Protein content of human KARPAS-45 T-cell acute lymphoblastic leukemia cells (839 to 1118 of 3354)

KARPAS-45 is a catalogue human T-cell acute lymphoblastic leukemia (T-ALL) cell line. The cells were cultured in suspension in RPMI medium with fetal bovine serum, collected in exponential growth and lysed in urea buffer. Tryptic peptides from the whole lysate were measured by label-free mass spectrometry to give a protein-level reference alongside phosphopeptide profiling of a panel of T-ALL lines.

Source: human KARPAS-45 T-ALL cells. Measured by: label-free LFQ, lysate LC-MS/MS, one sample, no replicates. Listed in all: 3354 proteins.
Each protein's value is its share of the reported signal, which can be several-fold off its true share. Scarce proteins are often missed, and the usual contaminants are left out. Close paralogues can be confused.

• PNP (Purine nucleoside phosphorylase) [P00491]: 160 ppm
• NOP58 (Nucleolar protein 58) [Q9Y2X3]: 160 ppm
• PRDX5 (Peroxiredoxin-5, mitochondrial) [P30044]: 160 ppm
• RNASEH2A (Ribonuclease H2 subunit A) [O75792]: 160 ppm
• RPL35A (Large ribosomal subunit protein eL33) [P18077]: 160 ppm
• HARS1 (Histidine--tRNA ligase, cytoplasmic) [P12081]: 160 ppm
• GET3 (ATPase GET3) [O43681]: 160 ppm
• RARS1 (Arginine--tRNA ligase, cytoplasmic) [P54136]: 160 ppm
• GATAD2B (Transcriptional repressor p66-beta) [Q8WXI9]: 160 ppm
• CHCHD2 (Coiled-coil-helix-coiled-coil-helix domain-containing protein 2) [Q9Y6H1]: 160 ppm
• WDR82 (WD repeat-containing protein 82) [Q6UXN9]: 160 ppm
• ATP5F1D (ATP synthase F(1) complex subunit delta, mitochondrial) [P30049]: 160 ppm
• CNPY2 (Protein canopy homolog 2) [Q9Y2B0]: 160 ppm
• DDX23 (Probable ATP-dependent RNA helicase DDX23) [Q9BUQ8]: 160 ppm
• RBM12 (RNA-binding protein 12) [Q9NTZ6]: 160 ppm
• VRK1 (Serine/threonine-protein kinase VRK1) [Q99986]: 160 ppm
• COPG1 (Coatomer subunit gamma-1) [Q9Y678]: 160 ppm
• WDHD1 (WD repeat and HMG-box DNA-binding protein 1) [O75717]: 160 ppm
• GSS (Glutathione synthetase) [P48637]: 160 ppm
• DOCK8 (Dedicator of cytokinesis protein 8) [Q8NF50]: 160 ppm
• TSN (Translin) [Q15631]: 160 ppm
• UBTF (Nucleolar transcription factor 1) [P17480]: 160 ppm
• TOMM40 (Mitochondrial import receptor subunit TOM40 homolog) [O96008]: 160 ppm
• ITGB2 (Integrin beta-2) [P05107]: 160 ppm
• CSRP1 (Cysteine and glycine-rich protein 1) [P21291]: 160 ppm
• SH2D1A (SH2 domain-containing protein 1A) [O60880]: 160 ppm
• RAB14 (Ras-related protein Rab-14) [P61106]: 160 ppm
• API5 (Apoptosis inhibitor 5) [Q9BZZ5]: 160 ppm
• H1-4/H1-1/H1-6 (Histone H1.4) [P10412]: 160 ppm
• VPS4B (Vacuolar protein sorting-associated protein 4B) [O75351]: 160 ppm
• TTC1 (Tetratricopeptide repeat protein 1) [Q99614]: 150 ppm
• RCSD1 (CapZ-interacting protein) [Q6JBY9]: 150 ppm
• PDCD5 (Programmed cell death protein 5) [O14737]: 150 ppm
• ARHGEF1 (Rho guanine nucleotide exchange factor 1) [Q92888]: 150 ppm
• CHERP (Calcium homeostasis endoplasmic reticulum protein) [Q8IWX8]: 150 ppm
• CDV3 (Protein CDV3 homolog) [Q9UKY7]: 150 ppm
• AGL (Glycogen debranching enzyme) [P35573]: 150 ppm
• ACADVL (Very long-chain specific acyl-CoA dehydrogenase, mitochondrial) [P49748]: 150 ppm
• TWF2 (Twinfilin-2) [Q6IBS0]: 150 ppm
• PTPN6 (Tyrosine-protein phosphatase non-receptor type 6) [P29350]: 150 ppm
• PFDN5 (Prefoldin subunit 5) [Q99471]: 150 ppm
• TRIM25 (E3 ubiquitin/ISG15 ligase TRIM25) [Q14258]: 150 ppm
• BAG6 (Large proline-rich protein BAG6) [P46379]: 150 ppm
• EIF4B (Eukaryotic translation initiation factor 4B) [P23588]: 150 ppm
• HTATSF1 (17S U2 SnRNP complex component HTATSF1) [O43719]: 150 ppm
• NUP210 (Nuclear pore membrane glycoprotein 210) [Q8TEM1]: 150 ppm
• PRPF6 (Pre-mRNA-processing factor 6) [O94906]: 150 ppm
• GATD3 (Glutamine amidotransferase-like class 1 domain-containing protein 3, mitochondrial) [P0DPI2]: 150 ppm
• SKIC8 (Superkiller complex protein 8) [Q9GZS3]: 150 ppm
• AHCYL1 (S-adenosylhomocysteine hydrolase-like protein 1) [O43865]: 150 ppm
• ATAD2 (ATPase family AAA domain-containing protein 2) [Q6PL18]: 150 ppm
• ARHGEF2 (Rho guanine nucleotide exchange factor 2) [Q92974]: 150 ppm
• CRKL (Crk-like protein) [P46109]: 150 ppm
• LASP1/NEBL (LIM and SH3 domain protein 1) [Q14847]: 150 ppm
• RPL37A/RPL37AP8 (Large ribosomal subunit protein eL43) [P61513]: 150 ppm
• ATP2A2/ATP2A1 (Sarcoplasmic/endoplasmic reticulum calcium ATPase 2) [P16615]: 150 ppm
• CDC42/RHOJ/RHOQ (Cell division control protein 42 homolog) [P60953]: 150 ppm
• CA8 (Carbonic anhydrase-related protein) [P35219]: 150 ppm
• STAG2/STAG3 (Cohesin subunit SA-2) [Q8N3U4]: 150 ppm
• SRSF5 (Serine/arginine-rich splicing factor 5) [Q13243]: 150 ppm
• SSB (Lupus La protein) [P05455]: 150 ppm
• MTREX (Exosome RNA helicase MTR4) [P42285]: 150 ppm
• ANXA5 (Annexin A5) [P08758]: 150 ppm
• LRRFIP1 (Leucine-rich repeat flightless-interacting protein 1) [Q32MZ4]: 150 ppm
• MBNL1 (Muscleblind-like protein 1) [Q9NR56]: 150 ppm
• NSFL1C (NSFL1 cofactor p47) [Q9UNZ2]: 150 ppm
• ARPC4 (Actin-related protein 2/3 complex subunit 4) [P59998]: 150 ppm
• AKR7A2/AKR7L/AKR7A3 (Aflatoxin B1 aldehyde reductase member 2) [O43488]: 150 ppm
• EFHD2/EFHD1 (EF-hand domain-containing protein D2) [Q96C19]: 150 ppm
• SNRPA (U1 small nuclear ribonucleoprotein A) [P09012]: 150 ppm
• DDX42 (ATP-dependent RNA helicase DDX42) [Q86XP3]: 150 ppm
• ARL3 (ADP-ribosylation factor-like protein 3) [P36405]: 150 ppm
• SEC31A (Protein transport protein Sec31A) [O94979]: 150 ppm
• OGDH (2-oxoglutarate dehydrogenase complex component E1) [Q02218]: 150 ppm
• DNAJC9 (DnaJ homolog subfamily C member 9) [Q8WXX5]: 140 ppm
• SF3B5 (Splicing factor 3B subunit 5) [Q9BWJ5]: 140 ppm
• NDUFAB1 (Acyl carrier protein, mitochondrial) [O14561]: 140 ppm
• PHF6 (PHD finger protein 6) [Q8IWS0]: 140 ppm
• RAD21/RAD21L1 (Double-strand-break repair protein rad21 homolog) [O60216]: 140 ppm
• PGM2 (Phosphopentomutase) [Q96G03]: 140 ppm
• ZNF207 (BUB3-interacting and GLEBS motif-containing protein ZNF207) [O43670]: 140 ppm
• CSTB (Cystatin-B) [P04080]: 140 ppm
• METAP1 (Methionine aminopeptidase 1) [P53582]: 140 ppm
• FAM98B (Protein FAM98B) [Q52LJ0]: 140 ppm
• SLC25A11 (Mitochondrial 2-oxoglutarate/malate carrier protein) [Q02978]: 140 ppm
• TCERG1 (Transcription elongation regulator 1) [O14776]: 140 ppm
• TAF15 (TATA-binding protein-associated factor 2N) [Q92804]: 140 ppm
• PSMB4 (Proteasome subunit beta type-4) [P28070]: 140 ppm
• SNX3 (Sorting nexin-3) [O60493]: 140 ppm
• EIF4E (Eukaryotic translation initiation factor 4E) [P06730]: 140 ppm
• EIF3H (Eukaryotic translation initiation factor 3 subunit H) [O15372]: 140 ppm
• PSMA2 (Proteasome subunit alpha type-2) [P25787]: 140 ppm
• POLR2B (DNA-directed RNA polymerase II subunit RPB2) [P30876]: 140 ppm
• RB1 (Retinoblastoma-associated protein) [P06400]: 140 ppm
• HSPA4L (Heat shock 70 kDa protein 4L) [O95757]: 140 ppm
• LMAN2 (Vesicular integral-membrane protein VIP36) [Q12907]: 140 ppm
• FYB1 (FYN-binding protein 1) [O15117]: 140 ppm
• ADAM10 (Disintegrin and metalloproteinase domain-containing protein 10) [O14672]: 140 ppm
• SLIRP (SRA stem-loop-interacting RNA-binding protein, mitochondrial) [Q9GZT3]: 140 ppm
• CMPK1 (UMP-CMP kinase) [P30085]: 140 ppm
• UBR4 (E3 ubiquitin-protein ligase UBR4) [Q5T4S7]: 140 ppm
• SEPHS1 (Selenide, water dikinase 1) [P49903]: 140 ppm
• PSMB3 (Proteasome subunit beta type-3) [P49720]: 140 ppm
• NUP155 (Nuclear pore complex protein Nup155) [O75694]: 140 ppm
• TXNDC12 (Thioredoxin domain-containing protein 12) [O95881]: 140 ppm
• PDS5B (Sister chromatid cohesion protein PDS5 homolog B) [Q9NTI5]: 140 ppm
• PRPF40A/PRPF40B (Pre-mRNA-processing factor 40 homolog A) [O75400]: 140 ppm
• EIF2A (Eukaryotic translation initiation factor 2A) [Q9BY44]: 140 ppm
• CELF2 (CUGBP Elav-like family member 2) [O95319]: 140 ppm
• EIF5B (Eukaryotic translation initiation factor 5B) [O60841]: 140 ppm
• CSNK2A2 (Casein kinase II subunit alpha') [P19784]: 140 ppm
• DKC1 (H/ACA ribonucleoprotein complex subunit DKC1) [O60832]: 140 ppm
• COX6B1 (Cytochrome c oxidase subunit 6B1) [P14854]: 130 ppm
• SFXN1 (Sideroflexin-1) [Q9H9B4]: 130 ppm
• TMOD3/TMOD1 (Tropomodulin-3) [Q9NYL9]: 130 ppm
• OXSR1 (Serine/threonine-protein kinase OSR1) [O95747]: 130 ppm
• UGGT1/UGGT2 (UDP-glucose:glycoprotein glucosyltransferase 1) [Q9NYU2]: 130 ppm
• TRBC2/TRBC1 (T cell receptor beta constant 2) [A0A5B9]: 130 ppm
• GLRX (Glutaredoxin-1) [P35754]: 130 ppm
• UMPS (Uridine 5'-monophosphate synthase) [P11172]: 130 ppm
• POLR2A (DNA-directed RNA polymerase II subunit RPB1) [P24928]: 130 ppm
• NRDC (Nardilysin) [O43847]: 130 ppm
• PPA2 (Inorganic pyrophosphatase 2, mitochondrial) [Q9H2U2]: 130 ppm
• SRM (Spermidine synthase) [P19623]: 130 ppm
• TXNDC5 (Thioredoxin domain-containing protein 5) [Q8NBS9]: 130 ppm
• KPNA4 (Importin subunit alpha-3) [O00629]: 130 ppm
• PFDN2 (Prefoldin subunit 2) [Q9UHV9]: 130 ppm
• NCAPG (Condensin complex subunit 3) [Q9BPX3]: 130 ppm
• PPP6C (Serine/threonine-protein phosphatase 6 catalytic subunit) [O00743]: 130 ppm
• CTSC (Dipeptidyl peptidase 1) [P53634]: 130 ppm
• FAU (Ubiquitin-like FUBI-ribosomal protein eS30 fusion protein) [P62861]: 130 ppm
• HNRNPH2 (Heterogeneous nuclear ribonucleoprotein H2) [P55795]: 130 ppm
• PRPF4 (U4/U6 small nuclear ribonucleoprotein Prp4) [O43172]: 130 ppm
• WDR77 (Methylosome protein WDR77) [Q9BQA1]: 130 ppm
• UBQLN1 (Ubiquilin-1) [Q9UMX0]: 130 ppm
• RCN2 (Reticulocalbin-2) [Q14257]: 130 ppm
• DDOST (Dolichyl-diphosphooligosaccharide--protein glycosyltransferase 48 kDa subunit) [P39656]: 130 ppm
• BACC1 (BPTF-associated chromatin complex component 1) [Q8IXM2]: 130 ppm
• SF3B6 (Splicing factor 3B subunit 6) [Q9Y3B4]: 130 ppm
• TRMT112 (Multifunctional methyltransferase subunit TRM112-like protein) [Q9UI30]: 130 ppm
• NCOA5 (Nuclear receptor coactivator 5) [Q9HCD5]: 130 ppm
• DNM1L (Dynamin-1-like protein) [O00429]: 130 ppm
• PPIL1 (Peptidyl-prolyl cis-trans isomerase-like 1) [Q9Y3C6]: 130 ppm
• TNPO3 (Transportin-3) [Q9Y5L0]: 130 ppm
• CYB5B (Cytochrome b5 type B) [O43169]: 130 ppm
• VTA1 (Vacuolar protein sorting-associated protein VTA1 homolog) [Q9NP79]: 130 ppm
• OGT (UDP-N-acetylglucosamine--peptide N-acetylglucosaminyltransferase 110 kDa subunit) [O15294]: 130 ppm
• MTAP (S-methyl-5'-thioadenosine phosphorylase) [Q13126]: 130 ppm
• OSBP/OSBP2 (Oxysterol-binding protein 1) [P22059]: 130 ppm
• BCAT1 (Branched-chain-amino-acid aminotransferase, cytosolic) [P54687]: 130 ppm
• DNAJC8 (DnaJ homolog subfamily C member 8) [O75937]: 130 ppm
• TCF7 (Transcription factor 7) [P36402]: 130 ppm
• SON (Protein SON) [P18583]: 120 ppm
• STOML2 (Stomatin-like protein 2, mitochondrial) [Q9UJZ1]: 120 ppm
• ACAT1 (Acetyl-CoA acetyltransferase, mitochondrial) [P24752]: 120 ppm
• CIAPIN1 (Anamorsin) [Q6FI81]: 120 ppm
• NAA10/NAA11 (N-alpha-acetyltransferase 10) [P41227]: 120 ppm
• SRP68 (Signal recognition particle subunit SRP68) [Q9UHB9]: 120 ppm
• RBM4 (RNA-binding protein 4) [Q9BWF3]: 120 ppm
• PRDX4 (Peroxiredoxin-4) [Q13162]: 120 ppm
• TOMM70 (Mitochondrial import receptor subunit TOM70) [O94826]: 120 ppm
• PAFAH1B2 (Platelet-activating factor acetylhydrolase IB subunit alpha2) [P68402]: 120 ppm
• BCL11B (B-cell lymphoma/leukemia 11B) [Q9C0K0]: 120 ppm
• TMX1 (Thioredoxin-related transmembrane protein 1) [Q9H3N1]: 120 ppm
• CD3E (T-cell surface glycoprotein CD3 epsilon chain) [P07766]: 120 ppm
• VAPA (Vesicle-associated membrane protein-associated protein A) [Q9P0L0]: 120 ppm
• CLNS1A (Methylosome subunit pICln) [P54105]: 120 ppm
• PPP2R5D (Serine/threonine-protein phosphatase 2A 56 kDa regulatory subunit delta isoform) [Q14738]: 120 ppm
• KIF2C (Kinesin-like protein KIF2C) [Q99661]: 120 ppm
• USP11 (Ubiquitin carboxyl-terminal hydrolase 11) [P51784]: 120 ppm
• RPS23 (Small ribosomal subunit protein uS12) [P62266]: 120 ppm
• LANCL1 (Glutathione S-transferase LANCL1) [O43813]: 120 ppm
• COPZ1 (Coatomer subunit zeta-1) [P61923]: 120 ppm
• RAB21 (Ras-related protein Rab-21) [Q9UL25]: 120 ppm
• PSAT1 (Phosphoserine aminotransferase) [Q9Y617]: 120 ppm
• TTN (Titin) [Q8WZ42]: 120 ppm
• TMSB15B/TMSB15A (Thymosin beta-15B) [P0CG35]: 120 ppm
• XPOT (Exportin-T) [O43592]: 120 ppm
• ADK (Adenosine kinase) [P55263]: 120 ppm
• CSK (Tyrosine-protein kinase CSK) [P41240]: 120 ppm
• GNB2 (Guanine nucleotide-binding protein G(I)/G(S)/G(T) subunit beta-2) [P62879]: 120 ppm
• UBE2M (NEDD8-conjugating enzyme Ubc12) [P61081]: 120 ppm
• PCM1 (Pericentriolar material 1 protein) [Q15154]: 120 ppm
• MOB1A (MOB kinase activator 1A) [Q9H8S9]: 120 ppm
• DYNC1LI1 (Cytoplasmic dynein 1 light intermediate chain 1) [Q9Y6G9]: 120 ppm
• COPS3 (COP9 signalosome complex subunit 3) [Q9UNS2]: 120 ppm
• MCMBP (Mini-chromosome maintenance complex-binding protein) [Q9BTE3]: 120 ppm
• NUDT1 (Oxidized purine nucleoside triphosphate hydrolase) [P36639]: 120 ppm
• AGPS (Alkyldihydroxyacetonephosphate synthase, peroxisomal) [O00116]: 120 ppm
• ECPAS (Proteasome adapter and scaffold protein ECM29) [Q5VYK3]: 120 ppm
• FARSA (Phenylalanine--tRNA ligase alpha subunit) [Q9Y285]: 120 ppm
• WDR5 (WD repeat-containing protein 5) [P61964]: 120 ppm
• RFC4 (Replication factor C subunit 4) [P35249]: 120 ppm
• SRPK1/SRPK3 (SRSF protein kinase 1) [Q96SB4]: 120 ppm
• APEH (Acylamino-acid-releasing enzyme) [P13798]: 110 ppm
• CDK2 (Cyclin-dependent kinase 2) [P24941]: 110 ppm
• RAD23B (UV excision repair protein RAD23 homolog B) [P54727]: 110 ppm
• TXNRD1 (Thioredoxin reductase 1, cytoplasmic) [Q16881]: 110 ppm
• PPP1R7 (Protein phosphatase 1 regulatory subunit 7) [Q15435]: 110 ppm
• COX6C (Cytochrome c oxidase subunit 6C) [P09669]: 110 ppm
• NOSIP (Nitric oxide synthase-interacting protein) [Q9Y314]: 110 ppm
• ZC3HAV1 (Zinc finger CCCH-type antiviral protein 1) [Q7Z2W4]: 110 ppm
• FIP1L1 (Pre-mRNA 3'-end-processing factor FIP1) [Q6UN15]: 110 ppm
• CPSF3 (Cleavage and polyadenylation specificity factor subunit 3) [Q9UKF6]: 110 ppm
• ERP44 (Endoplasmic reticulum resident protein 44) [Q9BS26]: 110 ppm
• KTN1/MARF1 (Kinectin) [Q86UP2]: 110 ppm
• LNPEP (Leucyl-cystinyl aminopeptidase) [Q9UIQ6]: 110 ppm
• TOMM22 (Mitochondrial import receptor subunit TOM22 homolog) [Q9NS69]: 110 ppm
• DYNLRB1/DYNLRB2 (Dynein light chain roadblock-type 1) [Q9NP97]: 110 ppm
• DDX18 (ATP-dependent RNA helicase DDX18) [Q9NVP1]: 110 ppm
• BAZ1B (Tyrosine-protein kinase BAZ1B) [Q9UIG0]: 110 ppm
• EIF5 (Eukaryotic translation initiation factor 5) [P55010]: 110 ppm
• RNASEH2C (Ribonuclease H2 subunit C) [Q8TDP1]: 110 ppm
• HMGA1 (High mobility group protein HMG-I/HMG-Y) [P17096]: 110 ppm
• HK1/HKDC1 (Hexokinase-1) [P19367]: 110 ppm
• ACP1 (Low molecular weight phosphotyrosine protein phosphatase) [P24666]: 110 ppm
• CNBP (CCHC-type zinc finger nucleic acid binding protein) [P62633]: 110 ppm
• TBCB (Tubulin-folding cofactor B) [Q99426]: 110 ppm
• TBL3 (Transducin beta-like protein 3) [Q12788]: 110 ppm
• NOMO2/NOMO3 (BOS complex subunit NOMO2) [Q5JPE7]: 110 ppm
• TBL1XR1 (F-box-like/WD repeat-containing protein TBL1XR1) [Q9BZK7]: 110 ppm
• GLG1 (Golgi apparatus protein 1) [Q92896]: 110 ppm
• DDT/DDTL (D-dopachrome decarboxylase) [P30046]: 110 ppm
• XPNPEP1 (Xaa-Pro aminopeptidase 1) [Q9NQW7]: 110 ppm
• SMCHD1 (Structural maintenance of chromosomes flexible hinge domain-containing protein 1) [A6NHR9]: 110 ppm
• SYK (Tyrosine-protein kinase SYK) [P43405]: 110 ppm
• SCFD1 (Sec1 family domain-containing protein 1) [Q8WVM8]: 110 ppm
• UBR7 (Putative E3 ubiquitin-protein ligase UBR7) [Q8N806]: 110 ppm
• IDH3G (Isocitrate dehydrogenase [NAD] subunit gamma, mitochondrial) [P51553]: 110 ppm
• MT-CO2 (Cytochrome c oxidase subunit 2) [P00403]: 110 ppm
• APBB1IP (Amyloid beta A4 precursor protein-binding family B member 1-interacting protein) [Q7Z5R6]: 110 ppm
• PDCD6 (Programmed cell death protein 6) [O75340]: 110 ppm
• KLC1 (Kinesin light chain 1) [Q07866]: 110 ppm
• NAMPT (Nicotinamide phosphoribosyltransferase) [P43490]: 110 ppm
• ARHGEF6 (Rho guanine nucleotide exchange factor 6) [Q15052]: 110 ppm
• CHCHD3 (MICOS complex subunit MIC19) [Q9NX63]: 110 ppm
• RPL29 (Large ribosomal subunit protein eL29) [P47914]: 110 ppm
• RAB18 (Ras-related protein Rab-18) [Q9NP72]: 110 ppm
• PGAM5 (Serine/threonine-protein phosphatase PGAM5, mitochondrial) [Q96HS1]: 110 ppm
• NDUFA5 (NADH dehydrogenase [ubiquinone] 1 alpha subcomplex subunit 5) [Q16718]: 110 ppm
• NOTCH1 (Neurogenic locus notch homolog protein 1) [P46531]: 110 ppm
• PRPF31 (U4/U6 small nuclear ribonucleoprotein Prp31) [Q8WWY3]: 110 ppm
• MYG1 (MYG1 exonuclease) [Q9HB07]: 110 ppm
• PACSIN2 (Protein kinase C and casein kinase substrate in neurons protein 2) [Q9UNF0]: 110 ppm
• SUCLA2 (Succinate--CoA ligase [ADP-forming] subunit beta, mitochondrial) [Q9P2R7]: 110 ppm
• BCAP31 (B-cell receptor-associated protein 31) [P51572]: 110 ppm
• SEC24C (Protein transport protein Sec24C) [P53992]: 110 ppm
• RPL36A/RPL36AL (Large ribosomal subunit protein eL42) [P83881]: 100 ppm
• CD59 (CD59 glycoprotein) [P13987]: 100 ppm
• HNRNPLL (Heterogeneous nuclear ribonucleoprotein L-like) [Q8WVV9]: 100 ppm
• DNAJB11 (DnaJ homolog subfamily B member 11) [Q9UBS4]: 100 ppm
• RFC2 (Replication factor C subunit 2) [P35250]: 100 ppm
• MYBBP1A (Myb-binding protein 1A) [Q9BQG0]: 100 ppm
• CTNNBL1 (Beta-catenin-like protein 1) [Q8WYA6]: 100 ppm
• TERF2IP (Telomeric repeat-binding factor 2-interacting protein 1) [Q9NYB0]: 100 ppm
• GRWD1 (Glutamate-rich WD repeat-containing protein 1) [Q9BQ67]: 100 ppm
• SMAP (Small acidic protein) [O00193]: 100 ppm
• PPP1R12A/PPP1R12B (Protein phosphatase 1 regulatory subunit 12A) [O14974]: 100 ppm
• APPL1 (DCC-interacting protein 13-alpha) [Q9UKG1]: 100 ppm
• RFC3 (Replication factor C subunit 3) [P40938]: 100 ppm
• GRPEL1 (GrpE protein homolog 1, mitochondrial) [Q9HAV7]: 100 ppm
• GDI1 (Rab GDP dissociation inhibitor alpha) [P31150]: 100 ppm
• NUP54 (Nucleoporin p54) [Q7Z3B4]: 100 ppm
• CPSF7 (Cleavage and polyadenylation specificity factor subunit 7) [Q8N684]: 100 ppm
• UBE2D3 (Ubiquitin-conjugating enzyme E2 D3) [P61077]: 100 ppm
• SF3A2 (Splicing factor 3A subunit 2) [Q15428]: 100 ppm
• PDAP1 (28 kDa heat- and acid-stable phosphoprotein) [Q13442]: 100 ppm
• DTYMK (Thymidylate kinase) [P23919]: 100 ppm
• PRKCA/PRKCG (Protein kinase C alpha type) [P17252]: 100 ppm
• ALDH5A1 (Succinate-semialdehyde dehydrogenase, mitochondrial) [P51649]: 100 ppm
• IDH3B (Isocitrate dehydrogenase [NAD] subunit beta, mitochondrial) [O43837]: 100 ppm
• PBRM1 (Protein polybromo-1) [Q86U86]: 100 ppm
• HSPBP1 (Hsp70-binding protein 1) [Q9NZL4]: 100 ppm
• NUP205 (Nuclear pore complex protein Nup205) [Q92621]: 100 ppm
• SH3BGRL3 (SH3 domain-binding glutamic acid-rich-like protein 3) [Q9H299]: 100 ppm
• AIMP2 (Aminoacyl tRNA synthase complex-interacting multifunctional protein 2) [Q13155]: 100 ppm
• TAGLN2/TAGLN3 (Transgelin-2) [P37802]: 100 ppm
• UNC45A (Protein unc-45 homolog A) [Q9H3U1]: 100 ppm
• TECR (Very-long-chain enoyl-CoA reductase) [Q9NZ01]: 99 ppm
• RTN4 (Reticulon-4) [Q9NQC3]: 99 ppm